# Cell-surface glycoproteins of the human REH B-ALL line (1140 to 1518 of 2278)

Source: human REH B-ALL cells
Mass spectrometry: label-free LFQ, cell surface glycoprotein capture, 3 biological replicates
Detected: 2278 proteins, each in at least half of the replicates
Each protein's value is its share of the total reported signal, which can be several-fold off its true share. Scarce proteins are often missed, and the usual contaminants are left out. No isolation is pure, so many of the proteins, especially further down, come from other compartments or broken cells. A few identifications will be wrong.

rank,gene name,abundance (ppm),found in,usual location
1140,YTHDF2,40,3/3,cytoplasm and cytosol
1141,NECTIN1,40,3/3,cell membrane and cell junction
1142,ITFG1,40,3/3,secreted and membrane
1143,TPM3,40,3/3,cytoplasm and cytoskeleton
1144,GALNT7,40,3/3,Golgi
1145,NRN1,40,3/3,cell membrane and synapse
1146,GEMIN5,40,3/3,nucleus and nucleoplasm
1147,MMS19,39,3/3,nucleus and cytoplasm
1148,VDAC1,39,3/3,mitochondrion and cell membrane
1149,ERVH48-1,39,3/3,secreted
1150,AURKB,39,3/3,nucleus and chromosome
1151,DDB1,39,3/3,cytoplasm and nucleus
1152,PGD,39,3/3,cytoplasm
1153,CHCHD3,39,3/3,mitochondrion and cytoplasm
1154,EPHB3,39,3/3,cell membrane and cell projection
1155,ATP2A3,39,3/3,nucleus and endoplasmic reticulum
1156,RARS2,39,3/3,mitochondrion
1157,RBMX/RBMXL1,39,3/3,nucleus
1158,SRPRB,39,3/3,endoplasmic reticulum
1159,DAP3,39,3/3,mitochondrion
1160,MRPS35,39,3/3,mitochondrion
1161,TLR2,38,3/3,membrane and cytoplasmic vesicle
1162,POLR2A,38,3/3,nucleus and cytoplasm
1163,RIF1,38,3/3,nucleus and chromosome
1164,CLEC2D,38,3/3,cell membrane and endoplasmic reticulum
1165,EMD,38,3/3,nucleus
1166,COLGALT1,38,3/3,endoplasmic reticulum
1167,JAG2,38,3/3,membrane
1168,EPB41,38,3/3,cytoplasm and cytoskeleton
1169,ZW10,38,3/3,cytoplasm and endoplasmic reticulum
1170,RPS28,38,3/3,cytoplasm and cytosol
1171,RGMB,38,3/3,cell membrane and membrane raft
1172,IGF2BP1,38,3/3,nucleus and cytoplasm
1173,EIF3L,38,3/3,cytoplasm
1174,PDHB,37,3/3,mitochondrion
1175,PSMD1,37,3/3,
1176,NUP155,37,3/3,nucleus and nuclear pore complex
1177,HSPA1B/HSPA1A,37,3/3,cytoplasm and cytoskeleton
1178,LPCAT1,37,3/3,endoplasmic reticulum and Golgi
1179,ATAD3B,37,3/3,mitochondrion
1180,RAB18,37,3/3,endoplasmic reticulum and Golgi
1181,ANXA11,37,3/3,cytoplasm and melanosome
1182,SLC25A22,37,3/3,mitochondrion
1183,NOLC1,37,3/3,nucleus and nucleolus
1184,S100A8,36,3/3,secreted and cytoplasm
1185,DPM1,36,3/3,endoplasmic reticulum
1186,TUBGCP2,36,3/3,cytoplasm and cytoskeleton
1187,NUP85,36,3/3,nucleus and nuclear pore complex
1188,RBBP7,36,3/3,nucleus
1189,ACTR1A,36,3/3,cytoplasm and cytoskeleton
1190,IL27RA,36,3/3,membrane
1191,UGGT1,36,3/3,endoplasmic reticulum
1192,AP2A1,36,3/3,cell membrane and membrane
1193,GRK2,35,3/3,cytoplasm and cell membrane
1194,TMED9,35,3/3,endoplasmic reticulum and Golgi
1195,NDUFV2,35,3/3,mitochondrion
1196,STAG2,35,3/3,nucleus and chromosome
1197,FEN1,35,3/3,nucleus and nucleolus
1198,DDX20,35,3/3,cytoplasm and nucleus
1199,GEMIN4,35,3/3,cytoplasm and nucleus
1200,ATXN2L,35,3/3,membrane and cytoplasm
1201,S100A9,35,3/3,secreted and cytoplasm
1202,FASTKD5,35,3/3,mitochondrion
1203,HELLS,35,3/3,nucleus
1204,ASS1,35,3/3,cytoplasm and cytosol
1205,EDC4,34,3/3,cytoplasm and p-body
1206,TMC6,34,3/3,endoplasmic reticulum and Golgi
1207,PCMTD2,34,3/3,cytoplasm
1208,CSNK2A3/CSNK2A1,34,3/3,
1209,SLC39A8,34,2/3,cell membrane and lysosome
1210,SDHB,34,3/3,mitochondrion
1211,MRPL15,34,3/3,mitochondrion
1212,PABPC4,34,3/3,cytoplasm
1213,TARS1,34,3/3,cytoplasm
1214,PI4KA,34,3/3,cytoplasm and cell membrane
1215,ACTR3,34,3/3,cytoplasm and cytoskeleton
1216,NIP7,34,2/3,nucleus and nucleolus
1217,HNRNPAB,34,3/3,nucleus and cytoplasm
1218,CENPC,34,3/3,nucleus and chromosome
1219,ARCN1,34,3/3,cytoplasm and Golgi
1220,NDUFB10,33,3/3,mitochondrion
1221,DHCR7,33,3/3,endoplasmic reticulum
1222,QARS1,33,3/3,cytoplasm and cytosol
1223,SPINT2,33,3/3,cell membrane and cytoplasm
1224,RAB8A,33,3/3,cell membrane and Golgi
1225,SNRPG/SNRPGP15,33,3/3,cytoplasm and cytosol
1226,CABLES2,33,3/3,
1227,PPP6C,33,3/3,mitochondrion and cytoplasm
1228,SF3B5,33,3/3,nucleus
1229,DAGLB,33,3/3,cell membrane
1230,ZNF574,33,2/3,nucleus
1231,SLC25A20,33,3/3,mitochondrion
1232,MRPL21,33,3/3,mitochondrion
1233,TMED2,32,3/3,cytoplasmic vesicle membrane and cytoplasmic vesicle
1234,FAF2,32,3/3,cytoplasm and lipid droplet
1235,YTHDC1,32,3/3,nucleus
1236,GATD3,32,3/3,mitochondrion
1237,CACYBP,32,3/3,nucleus and cytoplasm
1238,UQCRFS1/UQCRFS1P1,32,3/3,mitochondrion
1239,ARPC4,32,3/3,cytoplasm and cytoskeleton
1240,PRRT3,32,3/3,membrane
1241,HIBCH,32,3/3,mitochondrion
1242,SNRPA1,32,3/3,nucleus
1243,ATP6V0A2,32,3/3,cell membrane and endosome membrane
1244,GRWD1,32,3/3,nucleus and nucleolus
1245,MAP2K3,32,3/3,
1246,ELOB,31,3/3,nucleus
1247,SIN3A,31,3/3,nucleus and nucleolus
1248,CNBP,31,3/3,nucleus and cytoplasm
1249,CAMK2D,31,3/3,cell membrane and sarcolemma
1250,TSPAN33,31,3/3,cell membrane and cell junction
1251,RASGRP2,31,3/3,cytoplasm and cytosol
1252,SCP2,31,3/3,peroxisome and cytoplasm
1253,PRKD2,31,3/3,cytoplasm and cell membrane
1254,CPSF7,31,3/3,nucleus and cytoplasm
1255,SKIC3,31,3/3,cytoplasm and nucleus
1256,YBX1,31,3/3,cytoplasm and nucleus
1257,G3BP1,31,3/3,cytoplasm and cytosol
1258,EIF2S2,31,3/3,cytoplasm and cytosol
1259,ALDH1B1,31,3/3,mitochondrion
1260,PPP2R5D,30,3/3,cytoplasm and nucleus
1261,PPP2R2A,30,3/3,
1262,SUSD3,30,3/3,cell membrane
1263,MRPS27,30,3/3,cytoplasm and mitochondrion
1264,MYCBP2,30,3/3,nucleus and cell projection
1265,ADAM15,30,3/3,endomembrane system and cell junction
1266,SNRPE,30,3/3,cytoplasm and cytosol
1267,MTREX,30,3/3,nucleus and nucleoplasm
1268,ST13/ST13P4/ST13P5,30,3/3,cytoplasm
1269,PDIA4,30,3/3,endoplasmic reticulum and melanosome
1270,TOMM40,30,3/3,mitochondrion
1271,MRPS7,30,3/3,mitochondrion
1272,SCAMP3,30,3/3,membrane
1273,CYB5R3,30,3/3,endoplasmic reticulum and mitochondrion
1274,MRPL16,30,3/3,mitochondrion
1275,SUCLA2,30,3/3,mitochondrion
1276,HNRNPDL,30,3/3,nucleus and cytoplasm
1277,RHOT2,30,3/3,mitochondrion
1278,PRPF31,30,3/3,nucleus and cajal body
1279,SSR4,30,3/3,endoplasmic reticulum
1280,PLCG2,30,3/3,membrane raft
1281,AIMP1,29,3/3,nucleus and cytoplasm
1282,TAPBP,29,3/3,endoplasmic reticulum
1283,TUBGCP3,29,3/3,cytoplasm and cytoskeleton
1284,VAV3,29,3/3,
1285,COPE,29,3/3,cytoplasm and Golgi
1286,UMPS,29,3/3,
1287,TMX3,29,2/3,endoplasmic reticulum
1288,CACNA2D1,29,3/3,membrane and cell membrane
1289,ERLIN1,29,3/3,endoplasmic reticulum
1290,PFAS,29,3/3,cytoplasm
1291,NCBP1,29,3/3,nucleus and cytoplasm
1292,NDUFA4,29,3/3,mitochondrion
1293,PARK7,29,3/3,cell membrane and cytoplasm
1294,G3BP2,29,3/3,cytoplasm and stress granule
1295,MRPS34,29,3/3,mitochondrion
1296,CCAR1,29,3/3,cytoplasm and perinuclear region
1297,MAPRE2,29,3/3,cytoplasm and cytoskeleton
1298,CPM,29,3/3,cell membrane
1299,APOOL,29,3/3,mitochondrion
1300,TMEM97,29,3/3,rough endoplasmic reticulum membrane and nucleus
1301,HMOX2,29,2/3,microsome membrane and endoplasmic reticulum
1302,VIRMA,28,3/3,nucleus and nucleoplasm
1303,TAP1,28,3/3,endoplasmic reticulum
1304,DDX56,28,3/3,nucleus and nucleolus
1305,MTDH,28,3/3,endoplasmic reticulum and nucleus
1306,ANP32B,28,3/3,nucleus and cytoplasm
1307,U2AF2,28,3/3,nucleus
1308,ECHS1,28,3/3,mitochondrion
1309,ZNF207,28,3/3,nucleus and chromosome
1310,SPCS3,28,3/3,endoplasmic reticulum
1311,NUDC,28,3/3,cytoplasm and cytoskeleton
1312,ARL8B,28,3/3,late endosome membrane and lysosome
1313,NDUFAB1,28,3/3,mitochondrion
1314,PIGK,28,3/3,endoplasmic reticulum
1315,SNU13,28,3/3,nucleus and nucleolus
1316,MAT2A,27,3/3,
1317,TIMM50,27,3/3,mitochondrion and nucleus
1318,SLC6A9,27,3/3,cell membrane
1319,ECI1,27,3/3,mitochondrion
1320,GNG5,27,3/3,cell membrane
1321,PSMD13,27,3/3,
1322,GPX7,27,3/3,secreted
1323,ZFR,27,3/3,nucleus and cytoplasm
1324,SFN,27,2/3,cytoplasm and nucleus
1325,HNRNPH2,27,3/3,nucleus and nucleoplasm
1326,YY1,27,3/3,nucleus
1327,BTK,27,3/3,cytoplasm and cell membrane
1328,RPS29,27,3/3,cytoplasm and cytosol
1329,SMARCE1,27,3/3,nucleus
1330,ARF6,27,3/3,cytoplasm and cytosol
1331,NARS1,27,3/3,cytoplasm
1332,NKRF,27,3/3,nucleus and nucleolus
1333,NCAPG,27,3/3,nucleus and cytoplasm
1334,KIF2A,27,3/3,cytoplasm and cytoskeleton
1335,MRPL43,27,3/3,mitochondrion
1336,SEC11A,27,3/3,endoplasmic reticulum
1337,VAPA,27,3/3,endoplasmic reticulum and cell membrane
1338,FAR1,26,3/3,peroxisome
1339,MTA1,26,3/3,nucleus and cytoplasm
1340,HMGB2,26,3/3,nucleus and chromosome
1341,SNX2,26,3/3,early endosome membrane and cell projection
1342,DOCK10,26,3/3,nucleus and cytoplasm
1343,SEPTIN6,26,3/3,cytoplasm and cytoskeleton
1344,ACADVL,26,3/3,mitochondrion
1345,PSMA5,26,3/3,cytoplasm and nucleus
1346,SFXN4,26,3/3,mitochondrion
1347,WASF2,26,3/3,cytoplasm and cytoskeleton
1348,SF3A2,26,3/3,nucleus
1349,HAT1,26,3/3,nucleus and mitochondrion
1350,SIGIRR,26,3/3,membrane
1351,PPIG,26,3/3,nucleus
1352,MTHFD1L,26,3/3,mitochondrion
1353,MLEC,26,3/3,endoplasmic reticulum
1354,EIF4G1,26,3/3,cytoplasm and nucleus
1355,ELFN2,26,3/3,membrane
1356,MRPS31,26,3/3,mitochondrion
1357,SUPT6H,26,3/3,nucleus
1358,CD79A,26,3/3,cell membrane
1359,MRPL4,26,3/3,mitochondrion
1360,MGAT2,26,3/3,Golgi
1361,UTP18,26,3/3,nucleus and nucleolus
1362,SLC12A4,26,3/3,cell membrane
1363,TPP2,26,3/3,cytoplasm and nucleus
1364,PAG1,26,3/3,cell membrane
1365,MTPN,26,3/3,cytoplasm and nucleus
1366,SEC24C,26,3/3,cytoplasmic vesicle and copii-coated vesicle membrane
1367,RAD50,26,3/3,nucleus and chromosome
1368,SLC25A19,26,3/3,mitochondrion
1369,ACOT7,26,3/3,cytoplasm and cytosol
1370,DCK,26,3/3,nucleus
1371,NSD2,25,3/3,nucleus and chromosome
1372,HDHD5,25,3/3,
1373,KEAP1,25,3/3,cytoplasm and nucleus
1374,PSMD10,25,3/3,cytoplasm and nucleus
1375,PSAP,25,3/3,lysosome and secreted
1376,AGK,25,3/3,mitochondrion
1377,NDUFS4,25,3/3,mitochondrion
1378,MARCKSL1,25,3/3,cytoplasm and cytoskeleton
1379,PPP1CB,25,3/3,cytoplasm and nucleus
1380,SLC22A23,25,3/3,membrane
1381,TGFBR1,25,3/3,cell membrane and cell junction
1382,ZMYM4,25,3/3,
1383,PIGT,25,3/3,endoplasmic reticulum
1384,GCDH,25,3/3,mitochondrion
1385,PALS2,25,3/3,membrane
1386,TRABD,25,3/3,
1387,CD37,25,3/3,cell membrane
1388,ACAD9,25,2/3,mitochondrion
1389,QSOX2,25,3/3,membrane and secreted
1390,CUL4A,25,3/3,
1391,DNAAF5,24,3/3,cytoplasm and dynein axonemal particle
1392,KAT7,24,3/3,nucleus and chromosome
1393,SLC9A7,24,3/3,Golgi and recycling endosome membrane
1394,SAR1A,24,3/3,endoplasmic reticulum and Golgi
1395,DDX50,24,3/3,nucleus and nucleolus
1396,LYAR,24,3/3,nucleus and nucleolus
1397,CDIPT,24,3/3,endoplasmic reticulum and cell membrane
1398,DDX41,24,3/3,nucleus and cytoplasm
1399,TSPO,24,3/3,mitochondrion
1400,SREK1,24,3/3,nucleus
1401,TMEM87A,24,3/3,cell membrane and Golgi
1402,PCMTD1,24,2/3,cytoplasm and membrane
1403,EIF2B4,24,3/3,cytoplasm and cytosol
1404,MRPS16,24,3/3,mitochondrion
1405,NDUFB11,24,2/3,mitochondrion
1406,SEC31A,24,3/3,cytoplasm and cytoplasmic vesicle
1407,ZC3H18,24,3/3,nucleus
1408,NDUFA13,24,3/3,mitochondrion and nucleus
1409,NIPBL,24,3/3,nucleus and chromosome
1410,CAP1,24,3/3,cell membrane
1411,SEL1L,24,3/3,endoplasmic reticulum
1412,VPS35,24,3/3,cytoplasm and membrane
1413,MOGS,24,3/3,endoplasmic reticulum
1414,CD33,24,3/3,cell membrane and peroxisome
1415,MRPL39,24,3/3,mitochondrion
1416,PRKCB,24,3/3,cytoplasm and nucleus
1417,APOBEC3C,23,2/3,nucleus and cytoplasm
1418,DNAJB6,23,3/3,cytoplasm and perinuclear region
1419,SENP3,23,3/3,nucleus and nucleolus
1420,MAIP1,23,3/3,mitochondrion
1421,SARS1,23,3/3,cytoplasm and nucleus
1422,HAX1,23,3/3,mitochondrion and endoplasmic reticulum
1423,LMNB2,23,3/3,nucleus
1424,RHBDF2,23,3/3,endoplasmic reticulum and cell membrane
1425,DUT,23,3/3,nucleus and mitochondrion
1426,HLTF,23,3/3,cytoplasm and nucleus
1427,COMT,23,3/3,cytoplasm and cell membrane
1428,SLC11A2,23,3/3,early endosome membrane and apical cell membrane
1429,USO1,23,3/3,cytoplasm and cytosol
1430,BTAF1,23,3/3,nucleus
1431,CTR9,23,3/3,nucleus
1432,CSDE1,23,3/3,cytoplasm and stress granule
1433,MRPL49,23,3/3,mitochondrion
1434,PTTG1IP,23,3/3,membrane and cytoplasm
1435,ELOVL5,23,3/3,endoplasmic reticulum and cell projection
1436,MRPL3,23,3/3,mitochondrion
1437,CPSF6,23,3/3,nucleus and nucleoplasm
1438,ARID2,23,3/3,nucleus
1439,LIG3,23,3/3,mitochondrion and nucleus
1440,RPL22L1,23,3/3,
1441,URB1,23,3/3,nucleus and nucleolus
1442,SDF2,23,3/3,secreted
1443,ZNF384,23,3/3,nucleus
1444,MAP1S,23,3/3,nucleus and cytoplasm
1445,ACSS1,23,3/3,mitochondrion
1446,MRPS9,23,3/3,mitochondrion
1447,PGRMC1,23,3/3,microsome membrane and smooth endoplasmic reticulum membrane
1448,MRPL13,22,2/3,mitochondrion
1449,KPNA3,22,3/3,cytoplasm and nucleus
1450,PTPN1,22,3/3,endoplasmic reticulum
1451,ACTL6A,22,3/3,nucleus
1452,PSMA6,22,3/3,cytoplasm and nucleus
1453,LRP1,22,3/3,cell membrane and membrane
1454,SLC45A4,22,3/3,membrane
1455,NDUFS8,22,3/3,mitochondrion
1456,MBOAT7,22,3/3,endoplasmic reticulum
1457,MYO1C,22,3/3,cytoplasm and nucleus
1458,POLD1,22,3/3,nucleus
1459,GLS,22,3/3,mitochondrion and cytoplasm
1460,NCAPG2,22,3/3,nucleus
1461,PTDSS1,22,3/3,endoplasmic reticulum
1462,YARS1,22,3/3,cytoplasm and nucleus
1463,UFL1,22,3/3,endoplasmic reticulum and cytoplasm
1464,PMPCA,22,3/3,mitochondrion
1465,PTPMT1,22,3/3,mitochondrion
1466,DAZAP1,22,3/3,cytoplasm and nucleus
1467,MAGOHB/MAGOH,22,3/3,nucleus
1468,GPD2,22,3/3,mitochondrion
1469,STX4,22,3/3,cell membrane and cell projection
1470,HSP90AB2P,22,2/3,cytoplasm
1471,ARL6IP4,22,3/3,nucleus and nucleolus
1472,GOLM2,22,3/3,membrane
1473,CLINT1,22,3/3,cytoplasm and perinuclear region
1474,RCN1,22,3/3,endoplasmic reticulum
1475,FYN,22,3/3,cytoplasm and nucleus
1476,GGH,22,3/3,secreted and extracellular space
1477,PAF1,21,3/3,nucleus
1478,PTGES3,21,3/3,cytoplasm
1479,KPNA1,21,3/3,cytoplasm and nucleus
1480,NTPCR,21,3/3,
1481,IFNAR2,21,3/3,cell membrane and secreted
1482,SEC23IP,21,3/3,cytoplasmic vesicle and copii-coated vesicle membrane
1483,EHD1,21,3/3,recycling endosome membrane and early endosome membrane
1484,TNFRSF10A,21,3/3,cell membrane and membrane raft
1485,MRPL38,21,3/3,mitochondrion
1486,SFXN3,21,3/3,mitochondrion
1487,DDX52,21,3/3,nucleus and nucleolus
1488,NDUFA6,21,3/3,mitochondrion
1489,SGCE,21,3/3,cell membrane and sarcolemma
1490,HEXB,21,3/3,lysosome and cytoplasmic vesicle
1491,TELO2,21,3/3,cytoplasm and membrane
1492,BRD4,21,3/3,nucleus and chromosome
1493,MRPS15,21,3/3,mitochondrion
1494,SATB1,21,3/3,nucleus and pml body
1495,ERGIC2,21,3/3,endoplasmic reticulum and Golgi
1496,ERGIC3,21,3/3,endoplasmic reticulum and Golgi
1497,RCSD1,21,3/3,
1498,SPTLC1,21,3/3,endoplasmic reticulum
1499,CRMP1,21,3/3,cytoplasm and cytoskeleton
1500,FPGS,21,3/3,mitochondrion and cytoplasm
1501,ACAP1,21,3/3,recycling endosome membrane
1502,SARNP,21,3/3,nucleus
1503,VPS4A,21,3/3,late endosome membrane and midbody
1504,EWSR1,21,3/3,nucleus and cytoplasm
1505,IDH3A,20,3/3,mitochondrion
1506,CTBP2,20,2/3,nucleus and synapse
1507,CDK11B/CDK11A,20,3/3,cytoplasm and nucleus
1508,ATP5PD,20,3/3,mitochondrion
1509,HK2,20,3/3,mitochondrion and cytoplasm
1510,RASAL3,20,3/3,cytoplasm and cell cortex
1511,UTP11,20,3/3,nucleus and nucleolus
1512,EFHD2,20,3/3,membrane raft
1513,RRM1,20,3/3,cytoplasm
1514,DDX23,20,3/3,nucleus and chromosome
1515,SKP1,20,3/3,
1516,SUZ12,20,3/3,nucleus
1517,MRPL19,20,3/3,mitochondrion
1518,ATIC,20,3/3,cytoplasm and cytosol